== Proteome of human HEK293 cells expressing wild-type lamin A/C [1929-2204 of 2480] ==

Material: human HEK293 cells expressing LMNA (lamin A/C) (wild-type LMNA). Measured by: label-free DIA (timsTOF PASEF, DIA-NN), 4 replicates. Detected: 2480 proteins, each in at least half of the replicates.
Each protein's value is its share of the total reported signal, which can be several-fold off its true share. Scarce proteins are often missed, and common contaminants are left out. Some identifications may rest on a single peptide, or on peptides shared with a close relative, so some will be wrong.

Dynamin-1-like protein (DNM1L): 35 ppm; Palladin (PALLD): 35 ppm; Programmed cell death protein 6 (PDCD6): 35 ppm; UDP-N-acetylglucosamine--peptide N-acetylglucosaminyltransferase 110 kDa subunit (OGT): 35 ppm; 26S proteasome non-ATPase regulatory subunit 12 (PSMD12): 35 ppm; Isocitrate dehydrogenase [NAD] subunit alpha, mitochondrial (IDH3A): 35 ppm, seen in 3 of 4; LysM and putative peptidoglycan-binding domain-containing protein 1 (LYSMD1): 35 ppm; Tropomodulin-2 (TMOD2): 35 ppm; Beta-centractin (ACTR1B): 35 ppm; Dyslexia-associated protein KIAA0319-like protein (KIAA0319L): 35 ppm; Mitogen-activated protein kinase 9 (MAPK9): 35 ppm; Zinc-regulated GTPase metalloprotein activator 1B (ZNG1B/ZNG1A): 35 ppm; WD repeat-containing protein 44 (WDR44): 35 ppm; Lysine-specific histone demethylase 1A (KDM1A): 35 ppm; NEDD4 family-interacting protein 2 (NDFIP2): 35 ppm; Epithelial cell adhesion molecule (EPCAM): 35 ppm; Type 1 phosphatidylinositol 4,5-bisphosphate 4-phosphatase (PIP4P1): 35 ppm.
Nascent polypeptide-associated complex subunit alpha-2 (NACA2): 35 ppm, seen in 3 of 4; Iron-sulfur cluster assembly enzyme ISCU (ISCU): 34 ppm; Cleavage and polyadenylation specificity factor subunit 3 (CPSF3): 34 ppm; DNA replication licensing factor MCM4 (MCM4): 34 ppm; Regulator of nonsense transcripts 1 (UPF1): 34 ppm; Sorting nexin-1 (SNX1): 34 ppm; Phosphatidylinositol 4-kinase type 2-alpha (PI4K2A): 34 ppm, seen in 3 of 4; Thimet oligopeptidase (THOP1): 34 ppm; ATP-dependent RNA helicase DDX50 (DDX50): 34 ppm; Beta-adducin (ADD2): 34 ppm; Ensconsin (MAP7): 34 ppm; A-kinase anchor protein 8-like (AKAP8L): 34 ppm; Gamma-synuclein (SNCG): 34 ppm; CDKN2AIP N-terminal-like protein (CDKN2AIPNL): 34 ppm; Vesicle-associated membrane protein 2 (VAMP2): 34 ppm; Replication protein A 32 kDa subunit (RPA2): 34 ppm; Cysteine-rich PDZ-binding protein (CRIPT): 34 ppm, seen in 2 of 4.
Prohibitin-2 (PHB2): 34 ppm; Dihydrolipoyllysine-residue succinyltransferase component of 2-oxoglutarate dehydrogenase complex, mitochondrial (DLST): 34 ppm; Eukaryotic translation initiation factor 4E transporter (EIF4ENIF1): 34 ppm; Cytoskeleton-associated protein 5 (CKAP5): 33 ppm; Interferon-induced, double-stranded RNA-activated protein kinase (EIF2AK2): 33 ppm; U3 small nucleolar RNA-associated protein 25 homolog (UTP25): 33 ppm; Leucine--tRNA ligase, cytoplasmic (LARS1): 33 ppm; Cyclin-dependent kinase 4 (CDK4): 33 ppm; CGG triplet repeat-binding protein 1 (CGGBP1): 33 ppm; NADH dehydrogenase [ubiquinone] 1 alpha subcomplex assembly factor 3 (NDUFAF3): 33 ppm; Double-strand-break repair protein rad21 homolog (RAD21): 33 ppm; U6 snRNA-associated Sm-like protein LSm4 (LSM4): 33 ppm; AT-rich interactive domain-containing protein 1B (ARID1B): 33 ppm; Utrophin (UTRN): 33 ppm; MTOR-associated protein MEAK7 (MEAK7): 33 ppm; Calcium-binding and coiled-coil domain-containing protein 1 (CALCOCO1): 33 ppm; GTP-binding protein 1 (GTPBP1): 33 ppm.
Importin-5 (IPO5): 33 ppm; Superkiller complex protein 8 (SKIC8): 33 ppm; Syntaxin-4 (STX4): 33 ppm; Beta-hexosaminidase subunit beta (HEXB): 33 ppm; Exosome complex component RRP40 (EXOSC3): 33 ppm; Ribonucleoprotein PTB-binding 1 (RAVER1): 33 ppm; Protein PAT1 homolog 1 (PATL1): 33 ppm; U3 small nucleolar RNA-associated protein 14 homolog A (UTP14A): 33 ppm; Thiosulfate sulfurtransferase (TST): 32 ppm; Protein bicaudal D homolog 2 (BICD2): 32 ppm; Signal transducer and activator of transcription 1-alpha/beta (STAT1): 32 ppm; Eukaryotic translation initiation factor 1b (EIF1B): 32 ppm; N-alpha-acetyltransferase 50 (NAA50): 32 ppm; Signal recognition particle subunit SRP68 (SRP68): 32 ppm; Alanine--tRNA ligase, mitochondrial (AARS2): 32 ppm; 3-ketoacyl-CoA thiolase, mitochondrial (ACAA2): 32 ppm; Nidogen-1 (NID1): 32 ppm.
Serine/threonine-protein phosphatase 2A catalytic subunit alpha isoform (PPP2CA): 32 ppm; G protein-regulated inducer of neurite outgrowth 1 (GPRIN1): 32 ppm; BRCA2 and CDKN1A-interacting protein (BCCIP): 32 ppm; Adenylyl cyclase-associated protein 2 (CAP2): 32 ppm; Serine palmitoyltransferase 1 (SPTLC1): 32 ppm; Interferon regulatory factor 2-binding protein 2 (IRF2BP2): 32 ppm; E3 ubiquitin-protein ligase RBX1 (RBX1): 32 ppm; E3 ubiquitin/ISG15 ligase TRIM25 (TRIM25): 32 ppm; DNA replication licensing factor MCM5 (MCM5): 31 ppm, seen in 3 of 4; Endophilin-B2 (SH3GLB2): 31 ppm; Tumor susceptibility gene 101 protein (TSG101): 31 ppm; Transducin-like enhancer protein 3 (TLE3): 31 ppm; Translocon-associated protein subunit delta (SSR4): 31 ppm; Solute carrier family 2, facilitated glucose transporter member 1 (SLC2A1): 31 ppm; 5'-AMP-activated protein kinase catalytic subunit alpha-1 (PRKAA1): 31 ppm; Pre-rRNA-processing protein TSR1 homolog (TSR1): 31 ppm; General transcription factor II-I (GTF2I): 31 ppm.
Methylcrotonoyl-CoA carboxylase beta chain, mitochondrial (MCCC2): 31 ppm; GTPase-activating protein and VPS9 domain-containing protein 1 (GAPVD1): 31 ppm; Protein lin-28 homolog B (LIN28B): 31 ppm, seen in 3 of 4; Protein transport protein Sec24C (SEC24C): 31 ppm; Nuclear pore complex protein Nup153 (NUP153): 31 ppm; Nuclear cap-binding protein subunit 3 (NCBP3): 31 ppm; Protein kinase C and casein kinase substrate in neurons protein 3 (PACSIN3): 31 ppm; Acetyl-CoA carboxylase 1 (ACACA): 31 ppm, seen in 3 of 4; LIM domain-containing protein 1 (LIMD1): 31 ppm; Protein FAM161A (FAM161A): 31 ppm; Nucleolysin TIAR (TIAL1): 30 ppm; Coatomer subunit beta (COPB1): 30 ppm; Splicing factor 3B subunit 3 (SF3B3): 30 ppm; Histone lysine demethylase PHF8 (PHF8): 30 ppm; Reticulophagy regulator 1 (RETREG1): 30 ppm, seen in 3 of 4; MICOS complex subunit MIC60 (IMMT): 30 ppm; Exosome complex component 10 (EXOSC10): 30 ppm.
Xaa-Arg dipeptidase (PM20D2): 30 ppm; Rac GTPase-activating protein 1 (RACGAP1): 30 ppm; Deoxynucleotidyltransferase terminal-interacting protein 2 (DNTTIP2): 30 ppm; Aspartate--tRNA ligase, mitochondrial (DARS2): 30 ppm; Interferon-induced protein with tetratricopeptide repeats 3 (IFIT3): 30 ppm; PDZ and LIM domain protein 5 (PDLIM5): 30 ppm; Transcription elongation factor SPT5 (SUPT5H): 30 ppm; DNA damage-inducible transcript 3 protein (DDIT3): 30 ppm; E3 ubiquitin-protein ligase UBR4 (UBR4): 30 ppm; Glutathione hydrolase 7 (GGT7): 30 ppm; 26S proteasome non-ATPase regulatory subunit 5 (PSMD5): 30 ppm; Glucose-induced degradation protein 8 homolog (GID8): 30 ppm; Phosphatidylinositol 4-kinase beta (PI4KB): 30 ppm; Aldo-keto reductase family 1 member B1 (AKR1B1): 29 ppm, seen in 3 of 4; Retinal dehydrogenase 2 (ALDH1A2): 29 ppm; Nuclear pore complex protein Nup214 (NUP214): 29 ppm; Protein RCC2 (RCC2): 29 ppm.
Histone H2A type 1-B/E (H2AC4/H2AC25/H2AC6): 29 ppm; Serine/Arginine-related protein 53 (RSRC1): 29 ppm; AP-1 complex subunit sigma-2 (AP1S2): 29 ppm; PHD and RING finger domain-containing protein 1 (PHRF1): 29 ppm; Protein FAM181A (FAM181A): 29 ppm; Ubiquitin recognition factor in ER-associated degradation protein 1 (UFD1): 29 ppm; Segment polarity protein dishevelled homolog DVL-2 (DVL2): 29 ppm, seen in 2 of 4; DNA ligase 3 (LIG3): 29 ppm; TAR DNA-binding protein 43 (TARDBP): 29 ppm; Striatin-4 (STRN4): 29 ppm, seen in 3 of 4; Cadherin-7 (CDH7): 29 ppm; BRCA1-A complex subunit RAP80 (UIMC1): 29 ppm; Condensin complex subunit 1 (NCAPD2): 29 ppm; Glutamine--tRNA ligase (QARS1): 29 ppm; AP-3 complex subunit delta-1 (AP3D1): 29 ppm; Follistatin-related protein 1 (FSTL1): 29 ppm; Atrophin-1 (ATN1): 29 ppm, seen in 3 of 4.
ATP-binding cassette sub-family F member 2 (ABCF2): 29 ppm; BAR/IMD domain-containing adapter protein 2-like 1 (BAIAP2L1): 29 ppm; Large ribosomal subunit protein mL43 (MRPL43): 28 ppm; ADP-ribosylhydrolase ARH3 (ADPRS): 28 ppm; Retinoblastoma-binding protein 5 (RBBP5): 28 ppm; Zinc finger protein 507 (ZNF507): 28 ppm; Glutamate-rich WD repeat-containing protein 1 (GRWD1): 28 ppm; COMM domain-containing protein 3 (COMMD3): 28 ppm; Forkhead box protein O3 (FOXO3): 28 ppm; Zinc finger CCCH domain-containing protein 18 (ZC3H18): 28 ppm; Lysophosphatidylcholine acyltransferase 1 (LPCAT1): 28 ppm; Large ribosomal subunit protein eL20 (RPL18A): 28 ppm; RNA polymerase II-associated protein 1 (RPAP1): 28 ppm; Receptor-type tyrosine-protein phosphatase S (PTPRS): 28 ppm; G-protein coupled receptor-associated sorting protein 2 (GPRASP2): 28 ppm, seen in 3 of 4; Rho-related GTP-binding protein RhoB (RHOB): 28 ppm; Intraflagellar transport protein 43 homolog (IFT43): 28 ppm, seen in 3 of 4.
General transcription factor 3C polypeptide 2 (GTF3C2): 28 ppm; Mitochondrial fission regulator 1-like (MTFR1L): 28 ppm; ATP-binding cassette sub-family F member 1 (ABCF1): 28 ppm; 1-phosphatidylinositol 4,5-bisphosphate phosphodiesterase gamma-1 (PLCG1): 27 ppm; Coatomer subunit delta (ARCN1): 27 ppm; Cullin-associated NEDD8-dissociated protein 1 (CAND1): 27 ppm; SLAIN motif-containing protein 2 (SLAIN2): 27 ppm; Protein NEDD1 (NEDD1): 27 ppm; Serine protease HTRA2, mitochondrial (HTRA2): 27 ppm, seen in 3 of 4; E3 ubiquitin-protein ligase Praja-2 (PJA2): 27 ppm; Dihydrolipoyllysine-residue acetyltransferase component of pyruvate dehydrogenase complex, mitochondrial (DLAT): 27 ppm; Gamma-tubulin complex component 2 (TUBGCP2): 27 ppm; Prolyl 3-hydroxylase 1 (P3H1): 27 ppm; ATPase family AAA domain-containing protein 3A (ATAD3A): 27 ppm; Enoyl-CoA delta isomerase 2 (ECI2): 27 ppm; Metastasis-associated protein MTA2 (MTA2): 27 ppm; Heme oxygenase 2 (HMOX2): 26 ppm.
Transcription initiation factor TFIID subunit 10 (TAF10): 26 ppm; Atlastin-2 (ATL2): 26 ppm; Pre-mRNA-processing-splicing factor 8 (PRPF8): 26 ppm; SAGA-associated factor 29 (SGF29): 26 ppm; RNA-binding protein FXR2 (FXR2): 26 ppm; Succinate--CoA ligase [GDP-forming] subunit beta, mitochondrial (SUCLG2): 26 ppm; NPC intracellular cholesterol transporter 1 (NPC1): 26 ppm; ADP/ATP translocase 3 (SLC25A6): 26 ppm; Mitotic checkpoint protein BUB3 (BUB3): 26 ppm; U1 small nuclear ribonucleoprotein A (SNRPA): 26 ppm; D-aminoacyl-tRNA deacylase 1 (DTD1): 26 ppm, seen in 3 of 4; Small ribosomal subunit protein uS14m (MRPS14): 26 ppm; Ataxin-10 (ATXN10): 26 ppm; Ubiquitin carboxyl-terminal hydrolase 15 (USP15): 26 ppm; NEDD8-activating enzyme E1 catalytic subunit (UBA3): 26 ppm; Eukaryotic translation initiation factor 4E (EIF4E): 25 ppm; Ubiquitin-conjugating enzyme E2 K (UBE2K): 25 ppm, seen in 3 of 4.
Protein RRP5 homolog (PDCD11): 25 ppm; Zinc finger C2HC domain-containing protein 1A (ZC2HC1A): 25 ppm; Paraspeckle component 1 (PSPC1): 25 ppm; Glutathione S-transferase kappa 1 (GSTK1): 25 ppm; Multiple PDZ domain protein (MPDZ): 25 ppm; mRNA cap guanine-N(7) methyltransferase (RNMT): 25 ppm; Translin (TSN): 25 ppm; Major prion protein (PRNP): 25 ppm; V-type proton ATPase subunit H (ATP6V1H): 25 ppm, seen in 3 of 4; Serine/threonine-protein phosphatase 5 (PPP5C): 25 ppm; Serine/arginine-rich splicing factor 8 (SRSF8): 25 ppm; Exosome complex component RRP42 (EXOSC7): 25 ppm; Exosome complex component RRP45 (EXOSC9): 25 ppm, seen in 3 of 4; Glucocorticoid receptor (NR3C1): 25 ppm; Phosphatidylinositol 5-phosphate 4-kinase type-2 alpha (PIP4K2A): 25 ppm; Transportin-1 (TNPO1): 25 ppm; Sideroflexin-1 (SFXN1): 24 ppm.
Dr1-associated corepressor (DRAP1): 24 ppm; Small ribosomal subunit protein uS19 (RPS15): 24 ppm; Huntingtin-interacting protein 1 (HIP1): 24 ppm; Septin-11 (SEPTIN11): 24 ppm; Large ribosomal subunit protein eL30 (RPL30): 24 ppm; Neurogenic locus notch homolog protein 1 (NOTCH1): 24 ppm; Large ribosomal subunit protein mL55 (MRPL55): 24 ppm; Splicing factor 3B subunit 4 (SF3B4): 24 ppm; Intraflagellar transport-associated protein (IFTAP): 24 ppm; Exocyst complex component 4 (EXOC4): 24 ppm; Copine-3 (CPNE3): 24 ppm; Fumarate hydratase, mitochondrial (FH): 24 ppm; Insulin-like growth factor 1 receptor (IGF1R): 24 ppm; Zinc finger CCCH domain-containing protein 10 (ZC3H10): 24 ppm, seen in 3 of 4; DNA mismatch repair protein Msh2 (MSH2): 24 ppm; Mitochondrial antiviral-signaling protein (MAVS): 24 ppm, seen in 3 of 4; Aryl hydrocarbon receptor nuclear translocator (ARNT): 23 ppm.
E3 ubiquitin-protein ligase RNF146 (RNF146): 23 ppm; Ribose-phosphate pyrophosphokinase 1 (PRPS1): 23 ppm; Guanylate kinase (GUK1): 23 ppm; PRA1 family protein 2 (PRAF2): 23 ppm; Sarcoplasmic/endoplasmic reticulum calcium ATPase 2 (ATP2A2): 23 ppm; Lysosomal protective protein (CTSA): 23 ppm, seen in 3 of 4; Ras-related protein Rab-5B (RAB5B): 23 ppm; Bystin (BYSL): 23 ppm; CTP synthase 1 (CTPS1): 23 ppm; Signal recognition particle subunit SRP72 (SRP72): 23 ppm; Histone acetyltransferase type B catalytic subunit (HAT1): 23 ppm; UDP-glucose:glycoprotein glucosyltransferase 1 (UGGT1): 23 ppm; Large ribosomal subunit protein uL4m (MRPL4): 23 ppm; Large ribosomal subunit protein uL18m (MRPL18): 23 ppm; Hexokinase-1 (HK1): 23 ppm, seen in 2 of 4; Very long-chain specific acyl-CoA dehydrogenase, mitochondrial (ACADVL): 22 ppm, seen in 3 of 4; THUMP domain-containing protein 1 (THUMPD1): 22 ppm.
Nuclear protein localization protein 4 homolog (NPLOC4): 22 ppm; Biliverdin reductase A (BLVRA): 22 ppm, seen in 3 of 4; Centrosomal protein of 192 kDa (CEP192): 22 ppm; Peptidyl-prolyl cis-trans isomerase FKBP2 (FKBP2): 22 ppm, seen in 3 of 4; Protein diaphanous homolog 1 (DIAPH1): 22 ppm, seen in 3 of 4; BET1 homolog (BET1): 22 ppm; Leucine-rich repeat and WD repeat-containing protein 1 (LRWD1): 22 ppm; Small COPII coat GTPase SAR1A (SAR1A): 22 ppm, seen in 2 of 4; Methionine--tRNA ligase, cytoplasmic (MARS1): 22 ppm; Protein kinase C alpha type (PRKCA): 22 ppm; 26S proteasome regulatory subunit 8 (PSMC5): 22 ppm; Annexin A7 (ANXA7): 22 ppm, seen in 3 of 4; Cyclic AMP-dependent transcription factor ATF-7 (ATF7): 22 ppm; Serine/threonine-protein phosphatase 4 regulatory subunit 1 (PPP4R1): 21 ppm; Erlin-2 (ERLIN2): 21 ppm, seen in 3 of 4; PALM2-AKAP2 fusion protein (PALM2AKAP2): 21 ppm; Prostaglandin reductase 2 (PTGR2): 21 ppm, seen in 3 of 4.
mRNA turnover protein 4 homolog (MRTO4): 21 ppm, seen in 3 of 4; InaD-like protein (PATJ): 21 ppm, seen in 3 of 4; Ribosome biogenesis protein WDR12 (WDR12): 21 ppm; Protein SCAF11 (SCAF11): 21 ppm; Telomere-associated protein RIF1 (RIF1): 21 ppm; Ataxin-2 (ATXN2): 21 ppm; Myosin light chain 4 (MYL4): 21 ppm, seen in 3 of 4; Coatomer subunit epsilon (COPE): 21 ppm; Alkyldihydroxyacetonephosphate synthase, peroxisomal (AGPS): 21 ppm; Osteopetrosis-associated transmembrane protein 1 (OSTM1): 21 ppm; Transcription factor GATA-6 (GATA6): 21 ppm, seen in 3 of 4; DnaJ homolog subfamily C member 1 (DNAJC1): 21 ppm; Trifunctional enzyme subunit alpha, mitochondrial (HADHA): 21 ppm; Isocitrate dehydrogenase [NADP], mitochondrial (IDH2): 21 ppm; Pseudouridylate synthase TRUB1 (TRUB1): 21 ppm, seen in 3 of 4; Platelet-activating factor acetylhydrolase IB subunit beta (PAFAH1B1): 21 ppm; G patch domain-containing protein 4 (GPATCH4): 21 ppm.
Scaffold protein ILK (ILK): 21 ppm; CLIP-associating protein 2 (CLASP2): 21 ppm; Transcription factor JunD (JUND): 21 ppm; Cytochrome c1, heme protein, mitochondrial (CYC1): 21 ppm.